# Mus musculus Microtubule cross-linking factor 1 (Mtcl1) [Q3UHU5]

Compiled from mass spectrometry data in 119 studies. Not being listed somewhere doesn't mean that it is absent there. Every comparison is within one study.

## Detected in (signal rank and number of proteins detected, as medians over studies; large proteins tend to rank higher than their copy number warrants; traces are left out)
  dentate gyrus — rank 85 of 4700 (1 study)
  kidney tubules — rank 950 of 6600 (1 study)
  glomeruli — rank 1700 of 9700 (1 study)
  dorsal root ganglion — rank 1900 of 8800 (2 studies, 1600 to 2200)
  retinal progenitor cells — rank 1400 of 4700 (1 study)
  frontal cortex — rank 1900 of 5400 (2 studies, 320 to 3600)
  brain — rank 2400 of 7100 (12 studies, middle half 1800 to 3100)
  cortical GFP-negative cells — rank 1900 of 3900 (2 studies, 1800 to 2000)
  primary neurons — rank 2900 of 9200 (1 study)
  cerebral cortex — rank 2400 of 6700 (8 studies, middle half 2200 to 2800)
  lung adenocarcinoma cells — rank 2200 of 5500 (1 study)
  retina — rank 2400 of 5900 (4 studies, 1400 to 3200)
  hypothalamus — rank 2600 of 6300 (2 studies, 2000 to 3200)
  Pfa1 cells — rank 2100 of 4100 (1 study)
  marginal zone B cells — rank 2300 of 4900 (1 study)
  splenic marginal zone B cells — rank 2300 of 4900 (1 study)
  pancreatic cancer cells — rank 2900 of 7100 (1 study)
  embryonic stem cells — rank 2600 of 5600 (17 studies, middle half 2200 to 3000)
  NIH-3T3 cells — rank 2800 of 6200 (4 studies, 1400 to 4300)
  glomerulus — rank 2900 of 6300 (3 studies, 1900 to 4100)
  cerebellum — rank 2900 of 6300 (6 studies, 1900 to 4400)
  CGR8 cells — rank 2800 of 6000 (1 study)
  neural retina — rank 3000 of 6200 (2 studies, 2800 to 3100)
  forebrain excitatory neurons — rank 2600 of 4700 (1 study)
  striatum — rank 2900 of 5800 (6 studies, 700 to 4500)
  lung — rank 3400 of 7000 (7 studies, 1400 to 5900)
  ovary — rank 3700 of 7900 (1 study)
  hippocampus — rank 3500 of 6900 (4 studies, 2100 to 3700)
  MIN6 cells — rank 3900 of 8300 (1 study)
  pancreatic islets — rank 4000 of 8500 (2 studies, 3400 to 4500)
  embryonic fibroblasts — rank 3700 of 6900 (5 studies, 1800 to 4700)
  thalamus — rank 4400 of 8800 (1 study)
  testis — rank 4400 of 8900 (2 studies, 4000 to 4800)
  gastruloids — rank 3300 of 5000 (1 study)
  kidney — rank 4900 of 11000 (1 study)
  embryo head — rank 4100 of 7400 (1 study)
  embryo — rank 3600 of 5700 (1 study)
  pluripotent stem cells — rank 4100 of 7000 (1 study)
  spinal cord — rank 4100 of 6900 (1 study)
  Neuro-2a cells — rank 4400 of 7200 (2 studies, 4100 to 4700)
  podocytes — rank 4400 of 7400 (1 study)
  prefrontal cortex — rank 4300 of 6400 (1 study)
  ML-1 cells — rank 4700 of 7100 (1 study)
  somites — rank 5000 of 7800 (1 study)
  anterior presomitic mesoderm — rank 5100 of 7800 (1 study)
  posterior presomitic mesoderm — rank 5000 of 7400 (1 study)

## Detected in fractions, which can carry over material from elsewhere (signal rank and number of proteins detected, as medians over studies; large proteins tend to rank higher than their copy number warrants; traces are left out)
  embryonic stem cells, mitotic chromosomes — rank 700 of 3100 (1 study)
  embryonic stem cells, chromatin — rank 1800 of 7900 (1 study)

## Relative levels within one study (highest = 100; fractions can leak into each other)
  brain 100, liver 54, kidney 46
  dorsal root ganglion 100, dorsal spinal cord 88
  cerebellum 100, frontal cortex 74, olfactory bulb 48, tectum 39, down to septum 33

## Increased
  brain of C57BL/6J mice; 4 weeks vs 1 week of age: 1.7-fold (n=9)
  mouse embryonic stem cells (E14TG2a) differentiated towards epiblast-like cells; 48 h of epiblast-like cell induction vs untreated: 1.7-fold (n=4)
  mouse embryonic stem cells (E14TG2a) differentiated towards epiblast-like cells; 72 h of epiblast-like cell induction vs untreated: 1.7-fold (n=4)
  mouse E14Tg2a embryonic stem cells; epiblast-like stem cells (72 h) vs 2iL ground state: 1.6-fold (n=3)
  mouse embryonic stem cell-derived gastruloids; 48 h vs 0 h: 1.5-fold (n=3)
  mouse embryonic stem cell-derived gastruloids; 72 h vs 0 h: 1.9-fold (n=3)
  mouse kidney medullary (KM) cells; ethanol vs untreated, in wild-type cells: quantified only in WT EtOH (n=3)

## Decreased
  mouse embryonic stem cell-derived gastruloids; 120 h vs 0 h: 4.7-fold (n=3)
  mouse Pfa1 cells; BSO for 14 h vs untreated, in Txnrd1 knockout cells: 74-fold (n=5)

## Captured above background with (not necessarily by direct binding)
  anti-FLAG pull-downs from Eif4a2-knockout mouse embryonic stem cells; FLAG-Eif4a2 PTC pull-down vs empty FLAG vector: quantified only in Eif4a2 PTC (n=3)
  anti-GFP pull-downs from mouse MIN6 cells expressing GFP-liprin-α1 vs anti-GFP pull-downs from mouse MIN6 cells expressing GFP; GFP-liprin-α1 pull-down vs GFP alone, basal glucose: quantified only in Liprin basal (n=3)

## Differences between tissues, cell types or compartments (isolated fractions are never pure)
  Mus musculus; isolated brain endothelial cells vs full brain tissue: quantified only in Full brain (n=4)
  Mus musculus; cTECs vs mTECs: 1.7-fold higher (n=3)
  Mus musculus; kidney vs brain: 2.2-fold lower (n=2)
  Mus musculus; liver vs brain: 1.9-fold lower (n=2)
  Mus musculus nuclear extract; lung vs liver, ZT7: quantified only in Lung ZT7 (n=3)
  Mus musculus nuclear extract; lung vs liver, ZT10: quantified only in Lung ZT10 (n=3)

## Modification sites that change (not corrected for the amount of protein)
  S1371 phosphorylation (Q3UHU5): mouse embryonic stem cells grown in SILAC medium; etoposide (0.5 µM, 4 h) vs untreated: 1.8-fold higher (n=2)
  S1385 phosphorylation (Q3UHU5): mouse embryonic stem cells grown in SILAC medium; etoposide (0.5 µM, 4 h) vs untreated: 3.1-fold lower (n=2)
  S1655 phosphorylation (Q3UHU5): cortex of 4-6 week-old mice; TrkC D240A;D242A knock-in vs wild type: 1.4-fold lower (n=4)
  S1795 phosphorylation (Q3UHU5): hippocampus of adult male C57BL/6N mice; pilocarpine-induced status epilepticus vs mock treatment, both 24 h after, diazepam given to both: 1.4-fold lower (n=4)
  S1799 and/or S1801 phosphorylation (Q3UHU5): quiescent primary lung fibroblasts from mice, grown to confluence in culture; 32 °C vs 37 °C, both in 350 mOsm/l medium: 1.4-fold higher (n=2)
  S43 phosphorylation (Q3UHU5): quiescent primary lung fibroblasts from mice, grown to confluence in culture; 32 °C vs 37 °C, both in 350 mOsm/l medium: 1.6-fold higher (n=2)
  S541 phosphorylation (Q3UHU5): Erk1-knockout, Erk2-null mouse embryonic stem cells expressing analogue-sensitive Erk2 Q103A and inducible cRAF-ErT2; 4OHT induction of cRAF-ErT2 (2 h) vs non-induced, both with DMSO: 1.9-fold higher (n=3)
  S541 phosphorylation (Q3UHU5): Erk1-knockout, Erk2-null mouse embryonic stem cells expressing analogue-sensitive Erk2 Q103A and inducible cRAF-ErT2; 1-NM-PP1 vs DMSO pretreatment, both with 4OHT induction: 1.5-fold lower (n=3)
  S610 phosphorylation (Q3UHU5): Erk1-knockout, Erk2-null mouse embryonic stem cells expressing analogue-sensitive Erk2 Q103A and inducible cRAF-ErT2; 1-NM-PP1 vs DMSO pretreatment, both with 4OHT induction: 1.6-fold higher (n=3)
  S614 phosphorylation (Q3UHU5): Erk1-knockout, Erk2-null mouse embryonic stem cells expressing analogue-sensitive Erk2 Q103A and inducible cRAF-ErT2; 4OHT induction of cRAF-ErT2 (2 h) vs non-induced, both with DMSO: 1.4-fold higher (n=3)
  S74 phosphorylation (Q3UHU5): mouse NMuMG mammary epithelial cells stably expressing the indicated construct; Fgfr2 lacking exon 18 fused to Bicc1 vs full-length Fgfr2 fused to Bicc1: 1.6-fold higher (n=3)
  S748 phosphorylation (Q3UHU5): hippocampus of adult male C57BL/6N mice; pilocarpine-induced status epilepticus vs mock treatment, both 4 h after, diazepam given to both: 1.6-fold lower (n=4)
  T1669 phosphorylation (Q3UHU5): cultured hippocampal neurons from mouse embryos (DIV21); high KCl (56 mM, 5 min) vs low KCl (5.6 mM, 5 min): 1.9-fold lower (n=4)
  T611 phosphorylation (Q3UHU5): mouse embryonic stem cells (E14TG2a) differentiated towards epiblast-like cells; 72 h of epiblast-like cell induction vs untreated: 7.9-fold higher (n=4)
  T611 phosphorylation (Q3UHU5): Erk1-knockout, Erk2-null mouse embryonic stem cells expressing analogue-sensitive Erk2 Q103A and inducible cRAF-ErT2; 4OHT induction of cRAF-ErT2 (2 h) vs non-induced, both with DMSO: 1.8-fold higher (n=3)
  T611 phosphorylation (Q3UHU5): Erk1-knockout, Erk2-null mouse embryonic stem cells expressing analogue-sensitive Erk2 Q103A and inducible cRAF-ErT2; 1-NM-PP1 vs DMSO pretreatment, both with 4OHT induction: 1.5-fold lower (n=3)
  T613 phosphorylation (Q3UHU5): Erk1-knockout, Erk2-null mouse embryonic stem cells expressing analogue-sensitive Erk2 Q103A and inducible cRAF-ErT2; 4OHT induction of cRAF-ErT2 (2 h) vs non-induced, both with DMSO: 1.7-fold higher (n=3)
  T613 phosphorylation (Q3UHU5): Erk1-knockout, Erk2-null mouse embryonic stem cells expressing analogue-sensitive Erk2 Q103A and inducible cRAF-ErT2; 1-NM-PP1 vs DMSO pretreatment, both with 4OHT induction: 1.5-fold lower (n=3)